== Protein abundance in ZAP-knockout human HFF-1 fibroblasts 48 h after cytomegalovirus infection (rows 1–389 of 5063) ==

HFF-1 primary human foreskin fibroblasts lacking ZAP (ZC3HAV1) were infected with human cytomegalovirus (HCMV) at a low multiplicity (MOI 0.1), with centrifugation to enhance infection, and harvested 48 h later for whole-cell proteomics. ZAP is an interferon-stimulated RNA-binding protein that recognises cytosine-rich viral RNAs and promotes their decay. The knockout was made by lentiviral CRISPR/Cas9 targeting the first coding exon, followed by sorting of transduced cells, so the cells are an edited pool rather than a single clone.

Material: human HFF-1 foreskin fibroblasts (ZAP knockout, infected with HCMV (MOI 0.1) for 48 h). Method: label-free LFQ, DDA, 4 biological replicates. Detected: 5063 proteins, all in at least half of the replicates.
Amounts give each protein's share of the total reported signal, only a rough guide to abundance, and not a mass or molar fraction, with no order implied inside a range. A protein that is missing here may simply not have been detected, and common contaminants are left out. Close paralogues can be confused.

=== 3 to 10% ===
  VIM – Vimentin

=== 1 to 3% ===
  ACTG1 – Actin, cytoplasmic 2
  AHNAK – Neuroblast differentiation-associated protein AHNAK
  FLNA – Filamin-A
  MYH9 – Myosin-9

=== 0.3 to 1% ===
  ACTN1 – Alpha-actinin-1
  ACTN4 – Alpha-actinin-4
  ALDOA – Fructose-bisphosphate aldolase A
  ANPEP – Aminopeptidase N
  ANXA1 – Annexin A1
  ANXA2/ANXA2P2 – Annexin A2
  ANXA5 – Annexin A5
  ATP5F1A – ATP synthase F(1) complex subunit alpha, mitochondrial
  ATP5F1B – ATP synthase F(1) complex subunit beta, mitochondrial
  CKAP4 – Cytoskeleton-associated protein 4
  CLTC – Clathrin heavy chain 1
  COL6A3 – Collagen alpha-3(VI) chain
  DYNC1H1 – Cytoplasmic dynein 1 heavy chain 1
  EEF1A1/EEF1A1P5 – Elongation factor 1-alpha 1
  EEF2 – Elongation factor 2
  ENO1 – Alpha-enolase
  FN1 – Fibronectin
  GANAB – Neutral alpha-glucosidase AB
  GAPDH – Glyceraldehyde-3-phosphate dehydrogenase
  H2AC6/H2AC25/H2AC4/… – Histone H2A type 1-C
  H2BC21/H2BC3/H2BC17/… – Histone H2B type 2-E
  H4C1 – Histone H4
  HSP90AB1 – Heat shock protein HSP 90-beta
  HSP90B1 – Endoplasmin
  HSPA5 – Endoplasmic reticulum chaperone BiP
  HSPA8 – Heat shock cognate 71 kDa protein
  HSPD1 – 60 kDa heat shock protein, mitochondrial
  LDHA – L-lactate dehydrogenase A chain
  LMNA – Prelamin-A/C
  MX1 – Interferon-induced GTP-binding protein Mx1
  P4HB – Protein disulfide-isomerase
  PDIA3 – Protein disulfide-isomerase A3
  PKM – Pyruvate kinase PKM
  PLEC – Plectin
  PPIB – Peptidyl-prolyl cis-trans isomerase B
  SERPINH1 – Serpin H1
  TLN1 – Talin-1
  TUBA1B – Tubulin alpha-1B chain
  TUBB4B – Tubulin beta-4B chain
  VCL – Vinculin

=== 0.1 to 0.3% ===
  ACLY – ATP-citrate synthase
  ACTC1/ACTA1 – Actin, alpha cardiac muscle 1
  ANXA6 – Annexin A6
  AP2B1 – AP-2 complex subunit beta
  ATP1A1 – Sodium/potassium-transporting ATPase subunit alpha-1
  CALD1 – Caldesmon
  CALM3/CALM2/CALM1 – Calmodulin-3
  CALR – Calreticulin
  CALU – Calumenin
  CANX – Calnexin
  CAP1 – Adenylyl cyclase-associated protein 1
  CAVIN1 – Caveolae-associated protein 1
  CCT2 – T-complex protein 1 subunit beta
  CCT3 – T-complex protein 1 subunit gamma
  CCT4 – T-complex protein 1 subunit delta
  CCT5 – T-complex protein 1 subunit epsilon
  CCT6A – T-complex protein 1 subunit zeta
  CCT8 – T-complex protein 1 subunit theta
  CD44 – CD44 antigen
  CFL1 – Cofilin-1
  COL6A1 – Collagen alpha-1(VI) chain
  COPA – Coatomer subunit alpha
  CSPG4 – Chondroitin sulfate proteoglycan 4
  CTSB – Cathepsin B
  CYB5R3 – NADH-cytochrome b5 reductase 3
  DHX9 – ATP-dependent RNA helicase A
  EEF1D – Elongation factor 1-delta
  EEF1G – Elongation factor 1-gamma
  EHD2 – EH domain-containing protein 2
  EIF3A – Eukaryotic translation initiation factor 3 subunit A
  EIF4A1 – Eukaryotic initiation factor 4A-I
  FASN – Fatty acid synthase
  FKBP10 – Peptidyl-prolyl cis-trans isomerase FKBP10
  FLNB – Filamin-B
  GDI2 – Rab GDP dissociation inhibitor beta
  GSN – Gelsolin
  H3-3A/H3-5 – Histone H3.3
  HADHA – Trifunctional enzyme subunit alpha, mitochondrial
  HADHB – Trifunctional enzyme subunit beta, mitochondrial
  HDLBP – Vigilin
  HNRNPA1 – Heterogeneous nuclear ribonucleoprotein A1
  HNRNPA2B1 – Heterogeneous nuclear ribonucleoproteins A2/B1
  HNRNPC – Heterogeneous nuclear ribonucleoproteins C1/C2
  HNRNPK – Heterogeneous nuclear ribonucleoprotein K
  HNRNPM – Heterogeneous nuclear ribonucleoprotein M
  HNRNPU – Heterogeneous nuclear ribonucleoprotein U
  HSP90AA1 – Heat shock protein HSP 90-alpha
  HSPA1A/HSPA1B – Heat shock 70 kDa protein 1A
  HSPA9 – Stress-70 protein, mitochondrial
  HSPB1 – Heat shock protein beta-1
  HYOU1 – Hypoxia up-regulated protein 1
  IFIT1 – Antiviral innate immune response effector IFIT1
  ILF3 – Interleukin enhancer-binding factor 3
  IQGAP1 – Ras GTPase-activating-like protein IQGAP1
  ISG15 – Ubiquitin-like protein ISG15
  ITGA2 – Integrin alpha-2
  ITGB1 – Integrin beta-1
  KPNB1 – Importin subunit beta-1
  LDHB – L-lactate dehydrogenase B chain
  LGALS1 – Galectin-1
  LRPPRC – Leucine-rich PPR motif-containing protein, mitochondrial
  MAP4 – Microtubule-associated protein 4
  MDH2 – Malate dehydrogenase, mitochondrial
  MSN – Moesin
  MVP – Major vault protein
  MYL12A – Myosin regulatory light chain 12A
  MYL6 – Myosin light polypeptide 6
  MYO1C – Unconventional myosin-Ic
  MYOF – Myoferlin
  NCL – Nucleolin
  NES – Nestin
  NME2 – Nucleoside diphosphate kinase B
  NONO – Non-POU domain-containing octamer-binding protein
  NPM1 – Nucleophosmin
  NT5E – 5'-nucleotidase
  PABPC1/PABPC3 – Polyadenylate-binding protein 1
  PDIA4 – Protein disulfide-isomerase A4
  PDIA6 – Protein disulfide-isomerase A6
  PFN1 – Profilin-1
  PGAM1 – Phosphoglycerate mutase 1
  PGK1 – Phosphoglycerate kinase 1
  PHB2 – Prohibitin-2
  PPIA – Peptidyl-prolyl cis-trans isomerase A
  PRDX1 – Peroxiredoxin-1
  PRDX6 – Peroxiredoxin-6
  PRKCSH – Glucosidase 2 subunit beta
  PRKDC – DNA-dependent protein kinase catalytic subunit
  PTBP1 – Polypyrimidine tract-binding protein 1
  RPL10A – Large ribosomal subunit protein uL1
  RPL13 – Large ribosomal subunit protein eL13
  RPL3 – Large ribosomal subunit protein uL3
  RPL4 – Large ribosomal subunit protein uL4
  RPL6 – Large ribosomal subunit protein eL6
  RPL7 – Large ribosomal subunit protein uL30
  RPL7A – Large ribosomal subunit protein eL8
  RPLP0/RPLP0P6 – Large ribosomal subunit protein uL10
  RPLP2 – Large ribosomal subunit protein P2
  RPN1 – Dolichyl-diphosphooligosaccharide--protein glycosyltransferase subunit 1
  RPN2 – Dolichyl-diphosphooligosaccharide--protein glycosyltransferase subunit 2
  RPS13 – Small ribosomal subunit protein uS15
  RPS16 – Small ribosomal subunit protein uS9
  RPS18 – Small ribosomal subunit protein uS13
  RPS2 – Small ribosomal subunit protein uS5
  RPS3 – Small ribosomal subunit protein uS3
  RPS4X – Small ribosomal subunit protein eS4, X isoform
  RPS9 – Small ribosomal subunit protein uS4
  RPSA – Small ribosomal subunit protein uS2
  RRBP1 – Ribosome-binding protein 1
  RTN4 – Reticulon-4
  S100A6 – Protein S100-A6
  SFPQ – Splicing factor, proline- and glutamine-rich
  SLC25A3 – Solute carrier family 25 member 3
  SLC25A6 – ADP/ATP translocase 3
  SOD2 – Superoxide dismutase [Mn], mitochondrial
  SPTAN1 – Spectrin alpha chain, non-erythrocytic 1
  SPTBN1 – Spectrin beta chain, non-erythrocytic 1
  STAT1 – Signal transducer and activator of transcription 1-alpha/beta
  TAGLN – Transgelin
  TAGLN2 – Transgelin-2
  TCP1 – T-complex protein 1 subunit alpha
  TGM2 – Protein-glutamine gamma-glutamyltransferase 2
  TKT – Transketolase
  TPI1 – Triosephosphate isomerase
  TPM2 – Tropomyosin beta chain
  TPM3 – Tropomyosin alpha-3 chain
  TUBB – Tubulin beta chain
  TUBB6 – Tubulin beta-6 chain
  UBA1 – Ubiquitin-like modifier-activating enzyme 1
  UBA52 – Ubiquitin-ribosomal protein eL40 fusion protein
  VCP – Transitional endoplasmic reticulum ATPase
  VDAC1 – Non-selective voltage-gated ion channel VDAC1
  WARS1 – Tryptophan--tRNA ligase, cytoplasmic
  XRCC5 – X-ray repair cross-complementing protein 5
  XRCC6 – X-ray repair cross-complementing protein 6
  YWHAE – 14-3-3 protein epsilon
  YWHAZ – 14-3-3 protein zeta/delta

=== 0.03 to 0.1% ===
  ACADVL – Very long-chain specific acyl-CoA dehydrogenase, mitochondrial
  ACAT1 – Acetyl-CoA acetyltransferase, mitochondrial
  ACO2 – Aconitate hydratase, mitochondrial
  ACTR2 – Actin-related protein 2
  ACTR3 – Actin-related protein 3
  AHCY – Adenosylhomocysteinase
  AKR1B1 – Aldo-keto reductase family 1 member B1
  ALDH18A1 – Delta-1-pyrroline-5-carboxylate synthase
  ALDH1A1 – Aldehyde dehydrogenase 1A1
  AP2A1 – AP-2 complex subunit alpha-1
  ARF1 – ADP-ribosylation factor 1
  ARPC2 – Actin-related protein 2/3 complex subunit 2
  ASPH – Aspartyl/asparaginyl beta-hydroxylase
  ATL3 – Atlastin-3
  ATP2A2 – Sarcoplasmic/endoplasmic reticulum calcium ATPase 2
  ATP2B4 – Plasma membrane calcium-transporting ATPase 4
  ATP5PO – ATP synthase peripheral stalk subunit OSCP, mitochondrial
  B2M – Beta-2-microglobulin
  BCAP31 – B-cell receptor-associated protein 31
  CAND1 – Cullin-associated NEDD8-dissociated protein 1
  CAPZB – F-actin-capping protein subunit beta
  CAV1 – Caveolin-1
  CAVIN3 – Caveolae-associated protein 3
  CCT7 – T-complex protein 1 subunit eta
  CLIC1 – Chloride intracellular channel protein 1
  CLIC4 – Chloride intracellular channel protein 4
  COL6A2 – Collagen alpha-2(VI) chain
  COPB1 – Coatomer subunit beta
  COPB2 – Coatomer subunit beta'
  COPG1 – Coatomer subunit gamma-1
  CS – Citrate synthase, mitochondrial
  CSE1L – Exportin-2
  CTSD – Cathepsin D
  CTTN – Src substrate cortactin
  DARS1 – Aspartate--tRNA ligase, cytoplasmic
  DDB1 – DNA damage-binding protein 1
  DDOST – Dolichyl-diphosphooligosaccharide--protein glycosyltransferase 48 kDa subunit
  DDX1 – ATP-dependent RNA helicase DDX1
  DDX17 – Probable ATP-dependent RNA helicase DDX17
  DDX39B – Spliceosome RNA helicase DDX39B
  DDX3X – ATP-dependent RNA helicase DDX3X
  DDX5 – Probable ATP-dependent RNA helicase DDX5
  DHX15 – ATP-dependent RNA helicase DHX15
  DLST – Dihydrolipoyllysine-residue succinyltransferase component of 2-oxoglutarate dehydrogenase complex, mitochondrial
  DPYSL2 – Dihydropyrimidinase-related protein 2
  EEA1 – Early endosome antigen 1
  EEF1B2 – Elongation factor 1-beta
  EHD1 – EH domain-containing protein 1
  EIF2S1 – Eukaryotic translation initiation factor 2 subunit 1
  EIF4A3 – Eukaryotic initiation factor 4A-III
  EIF4G1 – Eukaryotic translation initiation factor 4 gamma 1
  EIF5A/EIF5AL1 – Eukaryotic translation initiation factor 5A-1
  EPRS1 – Bifunctional glutamate/proline--tRNA ligase
  ERP29 – Endoplasmic reticulum resident protein 29
  ESYT1 – Extended synaptotagmin-1
  ETFA – Electron transfer flavoprotein subunit alpha, mitochondrial
  EZR – Ezrin
  FSCN1 – Fascin
  G3BP1 – Ras GTPase-activating protein-binding protein 1
  G6PD – Glucose-6-phosphate 1-dehydrogenase
  GARS1 – Glycine--tRNA ligase
  GCN1 – Stalled ribosome sensor GCN1
  GLUD1/GLUD2 – Glutamate dehydrogenase 1, mitochondrial
  GOT2 – Aspartate aminotransferase, mitochondrial
  GPI – Glucose-6-phosphate isomerase
  GSTO1 – Glutathione S-transferase omega-1
  GSTP1 – Glutathione S-transferase P
  H1-2 – Histone H1.2
  H1-5 – Histone H1.5
  HEXB – Beta-hexosaminidase subunit beta
  HK1 – Hexokinase-1
  HLA-A – HLA class I histocompatibility antigen, A alpha chain
  HMGB1/HMGB1P1 – High mobility group protein B1
  HNRNPA3 – Heterogeneous nuclear ribonucleoprotein A3
  HNRNPH1 – Heterogeneous nuclear ribonucleoprotein H
  HNRNPL – Heterogeneous nuclear ribonucleoprotein L
  HNRNPR – Heterogeneous nuclear ribonucleoprotein R
  HSD17B4 – Peroxisomal multifunctional enzyme type 2
  HSPA4 – Heat shock 70 kDa protein 4
  HSPA6 – Heat shock 70 kDa protein 6
  HSPE1 – 10 kDa heat shock protein, mitochondrial
  HSPG2 – Basement membrane-specific heparan sulfate proteoglycan core protein
  IARS1 – Isoleucine--tRNA ligase, cytoplasmic
  IFIT2 – Interferon-induced protein with tetratricopeptide repeats 2
  IFIT3 – Interferon-induced protein with tetratricopeptide repeats 3
  IKBIP – Inhibitor of nuclear factor kappa-B kinase-interacting protein
  ILF2 – Interleukin enhancer-binding factor 2
  IMMT – MICOS complex subunit MIC60
  IPO5 – Importin-5
  KHSRP – Far upstream element-binding protein 2
  KIF5B – Kinesin-1 heavy chain
  KRT18 – Keratin, type I cytoskeletal 18
  KTN1 – Kinectin
  LAMP1 – Lysosome-associated membrane glycoprotein 1
  LAP3 – Cytosol aminopeptidase
  LIMA1 – LIM domain and actin-binding protein 1
  LMNB1 – Lamin-B1
  LMNB2 – Lamin-B2
  LMO7 – LIM domain only protein 7
  LRP1 – Prolow-density lipoprotein receptor-related protein 1
  LRRC59 – Leucine-rich repeat-containing protein 59
  MACF1 – Microtubule-actin cross-linking factor 1, isoforms 1/2/3/4/5
  MACROH2A1 – Core histone macro-H2A.1
  MAP1B – Microtubule-associated protein 1B
  MATR3 – Matrin-3
  MTHFD1 – C-1-tetrahydrofolate synthase, cytoplasmic
  MYH10 – Myosin-10
  NOMO1 – BOS complex subunit NOMO1
  NPEPPS – Puromycin-sensitive aminopeptidase
  P3H1 – Prolyl 3-hydroxylase 1
  P4HA1 – Prolyl 4-hydroxylase subunit alpha-1
  PA2G4 – Proliferation-associated protein 2G4
  PDCD6IP – Programmed cell death 6-interacting protein
  PHB1 – Prohibitin 1
  PLIN3 – Perilipin-3
  PLOD1 – Procollagen-lysine,2-oxoglutarate 5-dioxygenase 1
  PLOD2 – Procollagen-lysine,2-oxoglutarate 5-dioxygenase 2
  PLS3 – Plastin-3
  PPP2R1A – Serine/threonine-protein phosphatase 2A 65 kDa regulatory subunit A alpha isoform
  PRDX2 – Peroxiredoxin-2
  PRDX3 – Thioredoxin-dependent peroxide reductase, mitochondrial
  PRDX4 – Peroxiredoxin-4
  PRDX5 – Peroxiredoxin-5, mitochondrial
  PRPF8 – Pre-mRNA-processing-splicing factor 8
  PSAP – Prosaposin
  PSMC2 – 26S proteasome regulatory subunit 7
  PSMC4 – 26S proteasome regulatory subunit 6B
  PSMC5 – 26S proteasome regulatory subunit 8
  PSMD11 – 26S proteasome non-ATPase regulatory subunit 11
  PSMD2 – 26S proteasome non-ATPase regulatory subunit 2
  PSME1 – Proteasome activator complex subunit 1
  RAB11B – Ras-related protein Rab-11B
  RAB1B – Ras-related protein Rab-1B
  RAB5C – Ras-related protein Rab-5C
  RAB6A – Ras-related protein Rab-6A
  RAB7A – Ras-related protein Rab-7a
  RACK1 – Small ribosomal subunit protein RACK1
  RAN – GTP-binding nuclear protein Ran
  RCN1 – Reticulocalbin-1
  RIGI – Antiviral innate immune response receptor RIG-I
  RPL10/RPL10L – Large ribosomal subunit protein uL16
  RPL11 – Large ribosomal subunit protein uL5
  RPL12 – Large ribosomal subunit protein uL11
  RPL13A – Large ribosomal subunit protein uL13
  RPL17 – Large ribosomal subunit protein uL22
  RPL18 – Large ribosomal subunit protein eL18
  RPL19 – Large ribosomal subunit protein eL19
  RPL23A – Large ribosomal subunit protein uL23
  RPL26 – Large ribosomal subunit protein uL24
  RPL27 – Large ribosomal subunit protein eL27
  RPL5 – Large ribosomal subunit protein uL18
  RPL8 – Large ribosomal subunit protein uL2
  RPL9 – Large ribosomal subunit protein uL6
  RPS11 – Small ribosomal subunit protein uS17
  RPS12 – Small ribosomal subunit protein eS12
  RPS14 – Small ribosomal subunit protein uS11
  RPS15A – Small ribosomal subunit protein uS8
  RPS19 – Small ribosomal subunit protein eS19
  RPS20 – Small ribosomal subunit protein uS10
  RPS25 – Small ribosomal subunit protein eS25
  RPS3A – Small ribosomal subunit protein eS1
  RPS7 – Small ribosomal subunit protein eS7
  RPS8 – Small ribosomal subunit protein eS8
  RTCB – RNA-splicing ligase RtcB homolog
  S100A11 – Protein S100-A11
  S100A4 – Protein S100-A4
  SAMHD1 – Deoxynucleoside triphosphate triphosphohydrolase SAMHD1
  SAR1A – Small COPII coat GTPase SAR1A
  SCARB2 – Lysosome membrane protein 2
  SCP2 – Sterol carrier protein 2
  SEC22B – Vesicle-trafficking protein SEC22b
  SEC31A – Protein transport protein Sec31A
  SEPTIN11 – Septin-11
  SEPTIN2 – Septin-2
  SEPTIN9 – Septin-9
  SET/SETSIP – Protein SET
  SF3B2 – Splicing factor 3B subunit 2
  SHMT2 – Serine hydroxymethyltransferase, mitochondrial
  SLC3A2 – Amino acid transporter heavy chain SLC3A2
  SND1 – Staphylococcal nuclease domain-containing protein 1
  SNRNP200 – U5 small nuclear ribonucleoprotein 200 kDa helicase
  SQOR – Sulfide:quinone oxidoreductase, mitochondrial
  STIP1 – Stress-induced-phosphoprotein 1
  STOM – Stomatin
  SYNCRIP – Heterogeneous nuclear ribonucleoprotein Q
  TALDO1 – Transaldolase
  TFRC – Transferrin receptor protein 1
  THBS1 – Thrombospondin-1
  TMED10 – Transmembrane emp24 domain-containing protein 10
  TMEM43 – Transmembrane protein 43
  TMSB10 – Thymosin beta-10
  TMSB4X – Thymosin beta-4
  TPM4 – Tropomyosin alpha-4 chain
  TPR – Nucleoprotein TPR
  TRIM28 – Transcription intermediary factor 1-beta
  TUFM – Elongation factor Tu, mitochondrial
  TXN – Thioredoxin
  TXNDC5 – Thioredoxin domain-containing protein 5
  TXNRD1 – Thioredoxin reductase 1, cytoplasmic
  UCHL1 – Ubiquitin carboxyl-terminal hydrolase isozyme L1
  UGDH – UDP-glucose 6-dehydrogenase
  UGGT1 – UDP-glucose:glycoprotein glucosyltransferase 1
  VAT1 – Synaptic vesicle membrane protein VAT-1 homolog
  VDAC2 – Non-selective voltage-gated ion channel VDAC2
  WDR1 – WD repeat-containing protein 1
  YBX1 – Y-box-binding protein 1
  YWHAG – 14-3-3 protein gamma
  ZYX – Zyxin

The interferon-induced GTPase MX1 ranks among the most abundant proteins, next to cytoskeletal and ER proteins, which reflects a strong interferon response in these cultures. At this low multiplicity the culture mixes infected cells with uninfected bystander cells.